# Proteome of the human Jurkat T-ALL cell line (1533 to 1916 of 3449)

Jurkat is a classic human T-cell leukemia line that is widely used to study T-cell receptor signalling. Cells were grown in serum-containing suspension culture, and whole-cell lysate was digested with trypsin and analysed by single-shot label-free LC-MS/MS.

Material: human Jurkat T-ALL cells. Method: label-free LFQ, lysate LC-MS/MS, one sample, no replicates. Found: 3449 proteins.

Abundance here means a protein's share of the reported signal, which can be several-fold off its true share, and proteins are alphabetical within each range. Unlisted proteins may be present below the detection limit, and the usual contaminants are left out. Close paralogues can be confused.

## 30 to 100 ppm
• AAGAB (Alpha- and gamma-adaptin-binding protein p34) [Q6PD74]
• AAMP (Angio-associated migratory cell protein) [Q13685]
• AARSD1 (Alanyl-tRNA editing protein Aarsd1) [Q9BTE6]
• ABI1 (Abl interactor 1) [Q8IZP0]
• ABRACL (Costars family protein ABRACL) [Q9P1F3]
• ACAD9 (Complex I assembly factor ACAD9, mitochondrial) [Q9H845]
• ACOT13 (Acyl-coenzyme A thioesterase 13) [Q9NPJ3]
• ACOX1 (Peroxisomal acyl-coenzyme A oxidase 1) [Q15067]
• ADISSP (Adipose-secreted signaling protein) [Q9GZN8]
• ADRM1 (Proteasomal ubiquitin receptor ADRM1) [Q16186]
• AGK (Acylglycerol kinase, mitochondrial) [Q53H12]
• AGL (Glycogen debranching enzyme) [P35573]
• AK4 (Adenylate kinase 4, mitochondrial) [P27144]
• ALDH5A1 (Succinate-semialdehyde dehydrogenase, mitochondrial) [P51649]
• ALDH6A1 (Methylmalonate-semialdehyde/malonate-semialdehyde dehydrogenase [acylating], mitochondrial) [Q02252]
• ANXA4 (Annexin A4) [P09525]
• AP1M1 (AP-1 complex subunit mu-1) [Q9BXS5]
• AP2A2 (AP-2 complex subunit alpha-2) [O94973]
• ARAF (Serine/threonine-protein kinase A-Raf) [P10398]
• ARF5 (ADP-ribosylation factor 5) [P84085]
• ARF6 (ADP-ribosylation factor 6) [P62330]
• ARHGEF7 (Rho guanine nucleotide exchange factor 7) [Q14155]
• ARID2 (AT-rich interactive domain-containing protein 2) [Q68CP9]
• ARIH1 (E3 ubiquitin-protein ligase ARIH1) [Q9Y4X5]
• ARL3 (ADP-ribosylation factor-like protein 3) [P36405]
• ARL6IP4 (ADP-ribosylation factor-like protein 6-interacting protein 4) [Q66PJ3]
• ARMT1 (Damage-control phosphatase ARMT1) [Q9H993]
• ARPP19 (cAMP-regulated phosphoprotein 19) [P56211]
• ASCC1 (Activating signal cointegrator 1 complex subunit 1) [Q8N9N2]
• ASF1B (Histone chaperone ASF1B) [Q9NVP2]
• ASRGL1 (Isoaspartyl peptidase/L-asparaginase) [Q7L266]
• ATP13A1 (Endoplasmic reticulum transmembrane helix translocase) [Q9HD20]
• ATP5ME (ATP synthase F(0) complex subunit e, mitochondrial) [P56385]
• ATP5MF (ATP synthase F(0) complex subunit f, mitochondrial) [P56134]
• ATP6V1D (V-type proton ATPase subunit D) [Q9Y5K8]
• ATP6V1E1/ATP6V1E2 (V-type proton ATPase subunit E 1) [P36543]
• ATP6V1G1 (V-type proton ATPase subunit G 1) [O75348]
• BACC1 (BPTF-associated chromatin complex component 1) [Q8IXM2]
• BCKDHA (2-oxoisovalerate dehydrogenase subunit alpha, mitochondrial) [P12694]
• BDH2 (Dehydrogenase/reductase SDR family member 6) [Q9BUT1]
• BLVRB (Flavin reductase (NADPH)) [P30043]
• BRCC3 (Lys-63-specific deubiquitinase BRCC36) [P46736]
• BUD31 (Protein BUD31 homolog) [P41223]
• C8orf33 (UPF0488 protein C8orf33) [Q9H7E9]
• CAB39 (Calcium-binding protein 39) [Q9Y376]
• CAMK4 (Calcium/calmodulin-dependent protein kinase type IV) [Q16566]
• CASP2 (Caspase-2) [P42575]
• CCDC47 (PAT complex subunit CCDC47) [Q96A33]
• CD2AP (CD2-associated protein) [Q9Y5K6]
• CD2BP2 (CD2 antigen cytoplasmic tail-binding protein 2) [O95400]
• CD3D (T-cell surface glycoprotein CD3 delta chain) [P04234]
• CD99 (CD99 antigen) [P14209]
• CDC40 (Pre-mRNA-processing factor 17) [O60508]
• CDK11A/CDK11B (Cyclin-dependent kinase 11A) [Q9UQ88]
• CDK2 (Cyclin-dependent kinase 2) [P24941]
• CDK5RAP3 (CDK5 regulatory subunit-associated protein 3) [Q96JB5]
• CFAP20 (Cilia- and flagella-associated protein 20) [Q9Y6A4]
• CHD1L (Chromodomain-helicase-DNA-binding protein 1-like) [Q86WJ1]
• CHLSN (Protein cholesin) [Q9BRJ6]
• CHMP5 (Charged multivesicular body protein 5) [Q9NZZ3]
• CIRBP (Cold-inducible RNA-binding protein) [Q14011]
• CISD1 (CDGSH iron-sulfur domain-containing protein 1) [Q9NZ45]
• CLASP2 (CLIP-associating protein 2) [O75122]
• CLPP (ATP-dependent Clp protease proteolytic subunit, mitochondrial) [Q16740]
• CNP (2',3'-cyclic-nucleotide 3'-phosphodiesterase) [P09543]
• COLGALT1 (Procollagen galactosyltransferase 1) [Q8NBJ5]
• COPS8 (COP9 signalosome complex subunit 8) [Q99627]
• COQ6 (Ubiquinone biosynthesis monooxygenase COQ6, mitochondrial) [Q9Y2Z9]
• CPT1A (Carnitine O-palmitoyltransferase 1, liver isoform) [P50416]
• CPT2 (Carnitine O-palmitoyltransferase 2, mitochondrial) [P23786]
• CSTB (Cystatin-B) [P04080]
• CSTF2 (Cleavage stimulation factor subunit 2) [P33240]
• CSTF2T (Cleavage stimulation factor subunit 2 tau variant) [Q9H0L4]
• CTCF/CTCFL (Transcriptional repressor CTCF) [P49711]
• CTR9 (RNA polymerase-associated protein CTR9 homolog) [Q6PD62]
• CUL1 (Cullin-1) [Q13616]
• CUL2 (Cullin-2) [Q13617]
• CUL3 (Cullin-3) [Q13618]
• CUL4A (Cullin-4A) [Q13619]
• CUL5 (Cullin-5) [Q93034]
• CUTA (Protein CutA) [O60888]
• CWF19L1 (CWF19-like protein 1) [Q69YN2]
• CYB5A (Cytochrome b5) [P00167]
• CYC1 (Cytochrome c1, heme protein, mitochondrial) [P08574]
• CYFIP1 (Cytoplasmic FMR1-interacting protein 1) [Q7L576]
• DAD1 (Dolichyl-diphosphooligosaccharide--protein glycosyltransferase subunit DAD1) [P61803]
• DBR1 (Lariat debranching enzyme) [Q9UK59]
• DCAF1 (DDB1- and CUL4-associated factor 1) [Q9Y4B6]
• DCTN4 (Dynactin subunit 4) [Q9UJW0]
• DCTPP1 (dCTP pyrophosphatase 1) [Q9H773]
• DCXR (L-xylulose reductase) [Q7Z4W1]
• DDAH2 (Putative hydrolase DDAH2) [O95865]
• DDI2/DDI1 (Protein DDI1 homolog 2) [Q5TDH0]
• DDX41 (Probable ATP-dependent RNA helicase DDX41) [Q9UJV9]
• DDX50 (ATP-dependent RNA helicase DDX50) [Q9BQ39]
• DDX54 (ATP-dependent RNA helicase DDX54) [Q8TDD1]
• DGKA (Diacylglycerol kinase alpha) [P23743]
• DHCR7 (7-dehydrocholesterol reductase) [Q9UBM7]
• DHFR/DHFR2 (Dihydrofolate reductase) [P00374]
• DLST (Dihydrolipoyllysine-residue succinyltransferase component of 2-oxoglutarate dehydrogenase complex, mitochondrial) [P36957]
• DNAJA3 (DnaJ homolog subfamily A member 3, mitochondrial) [Q96EY1]
• DNPEP (Aspartyl aminopeptidase) [Q9ULA0]
• DPF2/DPF1/KAT6B (Zinc finger protein ubi-d4) [Q92785]
• DPM1 (Dolichol-phosphate mannosyltransferase subunit 1) [O60762]
• DTYMK (Thymidylate kinase) [P23919]
• DYNLT1 (Dynein light chain Tctex-type 1) [P63172]
• EFL1 (Elongation factor-like GTPase 1) [Q7Z2Z2]
• EHD4 (EH domain-containing protein 4) [Q9H223]
• EIF2AK2 (Interferon-induced, double-stranded RNA-activated protein kinase) [P19525]
• EIF2B3 (Translation initiation factor eIF2B subunit gamma) [Q9NR50]
• EIF2B4 (Translation initiation factor eIF2B subunit delta) [Q9UI10]
• EMC1 (ER membrane protein complex subunit 1) [Q8N766]
• EMG1 (Ribosomal RNA small subunit methyltransferase NEP1) [Q92979]
• ENY2 (Transcription and mRNA export factor ENY2) [Q9NPA8]
• EPS15L1 (Epidermal growth factor receptor substrate 15-like 1) [Q9UBC2]
• ERGIC1 (Endoplasmic reticulum-Golgi intermediate compartment protein 1) [Q969X5]
• ETV6 (Transcription factor ETV6) [P41212]
• EXOSC3 (Exosome complex component RRP40) [Q9NQT5]
• EXOSC4 (Exosome complex component RRP41) [Q9NPD3]
• EXOSC5 (Exosome complex component RRP46) [Q9NQT4]
• EXOSC6 (Exosome complex component MTR3) [Q5RKV6]
• EXOSC7 (Exosome complex component RRP42) [Q15024]
• FAF1 (FAS-associated factor 1) [Q9UNN5]
• FAH (Fumarylacetoacetase) [P16930]
• FASTKD2 (FAST kinase domain-containing protein 2, mitochondrial) [Q9NYY8]
• FBXO22 (F-box only protein 22) [Q8NEZ5]
• FMNL1/FMNL2 (Formin-like protein 1) [O95466]
• FRG1 (Protein FRG1) [Q14331]
• FTO (Alpha-ketoglutarate-dependent dioxygenase FTO) [Q9C0B1]
• GALK1 (Galactokinase) [P51570]
• GAPVD1 (GTPase-activating protein and VPS9 domain-containing protein 1) [Q14C86]
• GCDH (Glutaryl-CoA dehydrogenase, mitochondrial) [Q92947]
• GCLM (Glutamate--cysteine ligase regulatory subunit) [P48507]
• GCSH (Glycine cleavage system H protein, mitochondrial) [P23434]
• GEMIN5 (Gem-associated protein 5) [Q8TEQ6]
• GFM1 (Elongation factor G, mitochondrial) [Q96RP9]
• GGCT (Gamma-glutamylcyclotransferase) [O75223]
• GIT1 (ARF GTPase-activating protein GIT1) [Q9Y2X7]
• GLRX5 (Glutaredoxin-related protein 5, mitochondrial) [Q86SX6]
• GLYR1 (Cytokine-like nuclear factor N-PAC) [Q49A26]
• GNG2 (Guanine nucleotide-binding protein G(I)/G(S)/G(O) subunit gamma-2) [P59768]
• GOLGA3 (Golgin subfamily A member 3) [Q08378]
• GPHN (Gephyrin) [Q9NQX3]
• GTF2F1 (General transcription factor IIF subunit 1) [P35269]
• GTF3C4 (General transcription factor 3C polypeptide 4) [Q9UKN8]
• GTF3C5 (General transcription factor 3C polypeptide 5) [Q9Y5Q8]
• GUK1 (Guanylate kinase) [Q16774]
• GYG1 (Glycogenin-1) [P46976]
• HAGH (Hydroxyacylglutathione hydrolase, mitochondrial) [Q16775]
• HDDC2 (5'-deoxynucleotidase HDDC2) [Q7Z4H3]
• HDHD2 (Haloacid dehalogenase-like hydrolase domain-containing protein 2) [Q9H0R4]
• HDHD5 (Haloacid dehalogenase-like hydrolase domain-containing 5) [Q9BXW7]
• HELLS (Lymphoid-specific helicase) [Q9NRZ9]
• HEXB (Beta-hexosaminidase subunit beta) [P07686]
• HEXIM1 (Protein HEXIM1) [O94992]
• HINT2 (Adenosine 5'-monophosphoramidase HINT2) [Q9BX68]
• HLTF (Helicase-like transcription factor) [Q14527]
• HSD17B12 (Very-long-chain 3-oxoacyl-CoA reductase) [Q53GQ0]
• HSPA4L (Heat shock 70 kDa protein 4L) [O95757]
• HYPK (Huntingtin-interacting protein K) [Q9NX55]
• IDE (Insulin-degrading enzyme) [P14735]
• IGBP1 (Immunoglobulin-binding protein 1) [P78318]
• IKZF1 (DNA-binding protein Ikaros) [Q13422]
• ILKAP (Integrin-linked kinase-associated serine/threonine phosphatase 2C) [Q9H0C8]
• INTS3 (Integrator complex subunit 3) [Q68E01]
• IPO9 (Importin-9) [Q96P70]
• ITGB2 (Integrin beta-2) [P05107]
• JAM3 (Junctional adhesion molecule C) [Q9BX67]
• KIFC1 (Kinesin-like protein KIFC1) [Q9BW19]
• KPNA1 (Importin subunit alpha-5) [P52294]
• LAMP2 (Lysosome-associated membrane glycoprotein 2) [P13473]
• LAMTOR1 (Ragulator complex protein LAMTOR1) [Q6IAA8]
• LCP2 (Lymphocyte cytosolic protein 2) [Q13094]
• LETM1 (Mitochondrial proton/calcium exchanger protein) [O95202]
• LGALS9/LGALS9B/LGALS9C (Galectin-9) [O00182]
• LIMA1 (LIM domain and actin-binding protein 1) [Q9UHB6]
• LPXN (Leupaxin) [O60711]
• LSM12 (Protein LSM12) [Q3MHD2]
• LSM7 (U6 snRNA-associated Sm-like protein LSm7) [Q9UK45]
• LYPLA1 (Acyl-protein thioesterase 1) [O75608]
• LYPLA2 (Acyl-protein thioesterase 2) [O95372]
• MACROD1 (ADP-ribose glycohydrolase MACROD1) [Q9BQ69]
• MAGED2/TRO (Melanoma-associated antigen D2) [Q9UNF1]
• MAP4K4 (Mitogen-activated protein kinase kinase kinase kinase 4) [O95819]
• MCCC2 (Methylcrotonoyl-CoA carboxylase beta chain, mitochondrial) [Q9HCC0]
• MCMBP (Mini-chromosome maintenance complex-binding protein) [Q9BTE3]
• METAP2 (Methionine aminopeptidase 2) [P50579]
• MGMT (Methylated-DNA--protein-cysteine methyltransferase) [P16455]
• MMS19 (MMS19 nucleotide excision repair protein homolog) [Q96T76]
• MMUT (Methylmalonyl-CoA mutase, mitochondrial) [P22033]
• MPST (3-mercaptopyruvate sulfurtransferase) [P25325]
• MRPL46 (Large ribosomal subunit protein mL46) [Q9H2W6]
• MRPS27 (Small ribosomal subunit protein mS27) [Q92552]
• MRPS7 (Small ribosomal subunit protein uS7m) [Q9Y2R9]
• MTA1 (Metastasis-associated protein MTA1) [Q13330]
• MYCBP (c-Myc-binding protein) [Q99417]
• NAGK (N-acetyl-D-glucosamine kinase) [Q9UJ70]
• NDUFA10 (NADH dehydrogenase [ubiquinone] 1 alpha subcomplex subunit 10, mitochondrial) [O95299]
• NDUFA13 (NADH dehydrogenase [ubiquinone] 1 alpha subcomplex subunit 13) [Q9P0J0]
• NDUFA9 (NADH dehydrogenase [ubiquinone] 1 alpha subcomplex subunit 9, mitochondrial) [Q16795]
• NDUFAF2 (NADH dehydrogenase [ubiquinone] 1 alpha subcomplex assembly factor 2) [Q8N183]
• NDUFB9 (NADH dehydrogenase [ubiquinone] 1 beta subcomplex subunit 9) [Q9Y6M9]
• NDUFS2 (NADH dehydrogenase [ubiquinone] iron-sulfur protein 2, mitochondrial) [O75306]
• NDUFS3 (NADH dehydrogenase [ubiquinone] iron-sulfur protein 3, mitochondrial) [O75489]
• NDUFV2 (NADH dehydrogenase [ubiquinone] flavoprotein 2, mitochondrial) [P19404]
• NEK9/MACROH2A2 (Serine/threonine-protein kinase Nek9) [Q8TD19]
• NELFA (Negative elongation factor A) [Q9H3P2]
• NIFK (MKI67 FHA domain-interacting nucleolar phosphoprotein) [Q9BYG3]
• NLE1 (Notchless protein homolog 1) [Q9NVX2]
• NOL6 (Nucleolar protein 6) [Q9H6R4]
• NPLOC4 (Nuclear protein localization protein 4 homolog) [Q8TAT6]
• NRAS (GTPase NRas) [P01111]
• NSDHL (Sterol-4-alpha-carboxylate 3-dehydrogenase, decarboxylating) [Q15738]
• NT5C2 (Cytosolic purine 5'-nucleotidase) [P49902]
• NT5DC1 (5'-nucleotidase domain-containing protein 1) [Q5TFE4]
• NTMT1 (N-terminal Xaa-Pro-Lys N-methyltransferase 1) [Q9BV86]
• NTPCR (Cancer-related nucleoside-triphosphatase) [Q9BSD7]
• NUBP2 (Cytosolic Fe-S cluster assembly factor NUBP2) [Q9Y5Y2]
• NUDCD2 (NudC domain-containing protein 2) [Q8WVJ2]
• NUFIP2 (FMR1-interacting protein NUFIP2) [Q7Z417]
• NUP107 (Nuclear pore complex protein Nup107) [P57740]
• NUP160 (Nuclear pore complex protein Nup160) [Q12769]
• NUP188 (Nucleoporin NUP188) [Q5SRE5]
• NUP214 (Nuclear pore complex protein Nup214) [P35658]
• NUP35 (Nucleoporin NUP35) [Q8NFH5]
• NUP62 (Nuclear pore glycoprotein p62) [P37198]
• NUP85 (Nuclear pore complex protein Nup85) [Q9BW27]
• NUP88 (Nuclear pore complex protein Nup88) [Q99567]
• OCIAD2 (OCIA domain-containing protein 2) [Q56VL3]
• OGDH (2-oxoglutarate dehydrogenase complex component E1) [Q02218]
• OGFR (Opioid growth factor receptor) [Q9NZT2]
• OPA1 (Dynamin-like GTPase OPA1, mitochondrial) [O60313]
• OSBPL8 (Oxysterol-binding protein-related protein 8) [Q9BZF1]
• OSGEP (tRNA N6-adenosine threonylcarbamoyltransferase) [Q9NPF4]
• PDCL3 (Phosducin-like protein 3) [Q9H2J4]
• PDXK (Pyridoxal kinase) [O00764]
• PFDN4 (Prefoldin subunit 4) [Q9NQP4]
• PFDN6 (Prefoldin subunit 6) [O15212]
• PGP (Glycerol-3-phosphate phosphatase) [A6NDG6]
• PGRMC1 (Membrane-associated progesterone receptor component 1) [O00264]
• PIP4K2A (Phosphatidylinositol 5-phosphate 4-kinase type-2 alpha) [P48426]
• PLAA (Phospholipase A-2-activating protein) [Q9Y263]
• PM20D2 (Xaa-Arg dipeptidase) [Q8IYS1]
• PNPO (Pyridoxine-5'-phosphate oxidase) [Q9NVS9]
• POGZ (Pogo transposable element with ZNF domain) [Q7Z3K3]
• POLA1 (DNA polymerase alpha catalytic subunit) [P09884]
• POLDIP2 (Polymerase delta-interacting protein 2) [Q9Y2S7]
• POLR1C (DNA-directed RNA polymerases I and III subunit RPAC1) [O15160]
• POMP (Proteasome maturation protein) [Q9Y244]
• PPIE (Peptidyl-prolyl cis-trans isomerase E) [Q9UNP9]
• PPIG (Peptidyl-prolyl cis-trans isomerase G) [Q13427]
• PPIL3 (Peptidyl-prolyl cis-trans isomerase-like 3) [Q9H2H8]
• PPM1B (Protein phosphatase 1B) [O75688]
• PPP3CA (Protein phosphatase 3 catalytic subunit alpha) [Q08209]
• PPP4C (Serine/threonine-protein phosphatase 4 catalytic subunit) [P60510]
• PQBP1 (Polyglutamine-binding protein 1) [O60828]
• PRKACB (cAMP-dependent protein kinase catalytic subunit beta) [P22694]
• PRPF38A (Pre-mRNA-splicing factor 38A) [Q8NAV1]
• PRPSAP1 (Phosphoribosyl pyrophosphate synthase-associated protein 1) [Q14558]
• PRRC2A (Protein PRRC2A) [P48634]
• PSMB9 (Proteasome subunit beta type-9) [P28065]
• PSME3IP1 (PSME3-interacting protein) [Q9GZU8]
• PSMF1 (Proteasome inhibitor PI31 subunit) [Q92530]
• PSMG2 (Proteasome assembly chaperone 2) [Q969U7]
• PTBP3 (Polypyrimidine tract-binding protein 3) [O95758]
• PTCD3 (Small ribosomal subunit protein mS39) [Q96EY7]
• PTPN7 (Tyrosine-protein phosphatase non-receptor type 7) [P35236]
• PTPRCAP (Protein tyrosine phosphatase receptor type C-associated protein) [Q14761]
• PTRH2 (Peptidyl-tRNA hydrolase 2, mitochondrial) [Q9Y3E5]
• PUM3 (Pumilio homolog 3) [Q15397]
• PWP1 (Periodic tryptophan protein 1 homolog) [Q13610]
• PYM1 (Partner of Y14 and mago) [Q9BRP8]
• RAB18 (Ras-related protein Rab-18) [Q9NP72]
• RANBP9 (Ran-binding protein 9) [Q96S59]
• RAP1A (Ras-related protein Rap-1A) [P62834]
• RBM15 (RNA-binding protein 15) [Q96T37]
• RBM28 (RNA-binding protein 28) [Q9NW13]
• RBX1 (E3 ubiquitin-protein ligase RBX1) [P62877]
• RCOR1 (REST corepressor 1) [Q9UKL0]
• RFC1 (Replication factor C subunit 1) [P35251]
• RIC8A (Chaperone Ric-8A) [Q9NPQ8]
• RNF114 (E3 ubiquitin-protein ligase RNF114) [Q9Y508]
• RNF126 (E3 ubiquitin-protein ligase RNF126) [Q9BV68]
• RNF2 (E3 ubiquitin-protein ligase RING2) [Q99496]
• RNMT (mRNA cap guanine-N(7) methyltransferase) [O43148]
• RO60 (RNA-binding protein RO60) [P10155]
• RPL22L1 (Ribosomal protein eL22-like) [Q6P5R6]
• RRP1 (Ribosomal RNA processing protein 1 homolog A) [P56182]
• RSU1 (Ras suppressor protein 1) [Q15404]
• RTF2 (Replication termination factor 2) [Q9BY42]
• RTN3 (Reticulon-3) [O95197]
• SACM1L (Phosphatidylinositol-3-phosphatase SAC1) [Q9NTJ5]
• SAP18 (Histone deacetylase complex subunit SAP18) [O00422]
• SCAF4 (SR-related and CTD-associated factor 4) [O95104]
• SCAMP1 (Secretory carrier-associated membrane protein 1) [O15126]
• SCAMP2 (Secretory carrier-associated membrane protein 2) [O15127]
• SCO1 (Protein SCO1 homolog, mitochondrial) [O75880]
• SCRN1 (Secernin-1) [Q12765]
• SEC23A (Protein transport protein Sec23A) [Q15436]
• SEC23IP (SEC23-interacting protein) [Q9Y6Y8]
• SEC31A (Protein transport protein Sec31A) [O94979]
• SEC63 (Translocation protein SEC63 homolog) [Q9UGP8]
• SH3GLB2 (Endophilin-B2) [Q9NR46]
• SIN3A (Paired amphipathic helix protein Sin3a) [Q96ST3]
• SIT1 (Signaling threshold-regulating transmembrane adapter 1) [Q9Y3P8]
• SLC25A10 (Mitochondrial dicarboxylate carrier) [Q9UBX3]
• SLC25A24 (Mitochondrial adenyl nucleotide antiporter SLC25A24) [Q6NUK1]
• SLC25A4 (ADP/ATP translocase 1) [P12235]
• SLC7A1/SLC7A2 (High affinity cationic amino acid transporter 1) [P30825]
• SLK (STE20-like serine/threonine-protein kinase) [Q9H2G2]
• SLTM (SAFB-like transcription modulator) [Q9NWH9]
• SMARCAD1 (SWI/SNF-related matrix-associated actin-dependent regulator of chromatin subfamily A containing DEAD/H box 1) [Q9H4L7]
• SNAP23 (Synaptosomal-associated protein 23) [O00161]
• SPCS2 (Signal peptidase complex subunit 2) [Q15005]
• SQOR (Sulfide:quinone oxidoreductase, mitochondrial) [Q9Y6N5]
• SREK1 (Splicing regulatory glutamine/lysine-rich protein 1) [Q8WXA9]
• SRPRB (Signal recognition particle receptor subunit beta) [Q9Y5M8]
• SRSF4 (Serine/arginine-rich splicing factor 4) [Q08170]
• STK4 (Serine/threonine-protein kinase 4) [Q13043]
• STXBP2 (Syntaxin-binding protein 2) [Q15833]
• SUCLG1 (Succinate--CoA ligase [ADP/GDP-forming] subunit alpha, mitochondrial) [P53597]
• SUGP2 (SURP and G-patch domain-containing protein 2) [Q8IX01]
• SUZ12 (Polycomb protein SUZ12) [Q15022]
• SYMPK (Symplekin) [Q92797]
• SYPL1 (Synaptophysin-like protein 1) [Q16563]
• TACC3 (Transforming acidic coiled-coil-containing protein 3) [Q9Y6A5]
• TBCE (Tubulin-specific chaperone E) [Q15813]
• TBRG4 (FAST kinase domain-containing protein 4) [Q969Z0]
• THOC2 (THO complex subunit 2) [Q8NI27]
• THOC3 (THO complex subunit 3) [Q96J01]
• THUMPD1 (THUMP domain-containing protein 1) [Q9NXG2]
• TIMM13 (Mitochondrial import inner membrane translocase subunit Tim13) [Q9Y5L4]
• TLE3/TLE2 (Transducin-like enhancer protein 3) [Q04726]
• TM9SF2 (Transmembrane 9 superfamily member 2) [Q99805]
• TM9SF4 (Transmembrane 9 superfamily member 4) [Q92544]
• TMA16 (Translation machinery-associated protein 16) [Q96EY4]
• TMED2 (Transmembrane emp24 domain-containing protein 2) [Q15363]
• TMED4 (Transmembrane emp24 domain-containing protein 4) [Q7Z7H5]
• TMEM205 (Transmembrane protein 205) [Q6UW68]
• TOMM34 (Mitochondrial import receptor subunit TOM34) [Q15785]
• TP53BP1 (TP53-binding protein 1) [Q12888]
• TPM2 (Tropomyosin beta chain) [P07951]
• TRA2A (Transformer-2 protein homolog alpha) [Q13595]
• TRIM33 (E3 ubiquitin-protein ligase TRIM33) [Q9UPN9]
• TRIP12 (E3 ubiquitin-protein ligase TRIP12) [Q14669]
• TRIP13 (Pachytene checkpoint protein 2 homolog) [Q15645]
• TRIR (Telomerase RNA component interacting RNase) [Q9BQ61]
• TRMT1L (tRNA (guanine(27)-N(2))-dimethyltransferase) [Q7Z2T5]
• TRMT6 (tRNA (adenine(58)-N(1))-methyltransferase non-catalytic subunit TRM6) [Q9UJA5]
• UAP1 (UDP-N-acetylhexosamine pyrophosphorylase) [Q16222]
• UBAP2 (Ubiquitin-associated protein 2) [Q5T6F2]
• UBE2D3 (Ubiquitin-conjugating enzyme E2 D3) [P61077]
• UBE3A (Ubiquitin-protein ligase E3A) [Q05086]
• UBLCP1 (Ubiquitin-like domain-containing CTD phosphatase 1) [Q8WVY7]
• UBXN1 (UBX domain-containing protein 1) [Q04323]
• UBXN7 (UBX domain-containing protein 7) [O94888]
• UCK2 (Uridine-cytidine kinase 2) [Q9BZX2]
• UFD1 (Ubiquitin recognition factor in ER-associated degradation protein 1) [Q92890]
• UNC13D (Protein unc-13 homolog D) [Q70J99]
• UROD (Uroporphyrinogen decarboxylase) [P06132]
• USP11 (Ubiquitin carboxyl-terminal hydrolase 11) [P51784]
• USP47 (Ubiquitin carboxyl-terminal hydrolase 47) [Q96K76]
• USP9X/USP9Y (Ubiquitin carboxyl-terminal hydrolase 9X) [Q93008]
• UTP18 (U3 small nucleolar RNA-associated protein 18 homolog) [Q9Y5J1]
• VAMP3 (Vesicle-associated membrane protein 3) [Q15836]
• VAPB (Vesicle-associated membrane protein-associated protein B/C) [O95292]
• VASP (Vasodilator-stimulated phosphoprotein) [P50552]
• VAV1 (Proto-oncogene vav) [P15498]
• VPS16 (Vacuolar protein sorting-associated protein 16 homolog) [Q9H269]
• VPS26A (Vacuolar protein sorting-associated protein 26A) [O75436]
• VPS28 (Vacuolar protein sorting-associated protein 28 homolog) [Q9UK41]
• VPS4A (Vacuolar protein sorting-associated protein 4A) [Q9UN37]
• WDR3 (WD repeat-containing protein 3) [Q9UNX4]
• WDR70 (WD repeat-containing protein 70) [Q9NW82]
• WDR74 (WD repeat-containing protein 74) [Q6RFH5]
• WDR75 (WD repeat-containing protein 75) [Q8IWA0]
• YKT6 (Synaptobrevin homolog YKT6) [O15498]
• YY1/ZFP42 (Transcriptional repressor protein YY1) [P25490]
• ZC3H11A (Zinc finger CCCH domain-containing protein 11A) [O75152]
• ZC3H14 (Zinc finger CCCH domain-containing protein 14) [Q6PJT7]
• ZC3H4 (Zinc finger CCCH domain-containing protein 4) [Q9UPT8]
• ZMPSTE24 (CAAX prenyl protease 1 homolog) [O75844]
• ZRANB2 (Zinc finger Ran-binding domain-containing protein 2) [O95218]
• ZW10 (Centromere/kinetochore protein zw10 homolog) [O43264]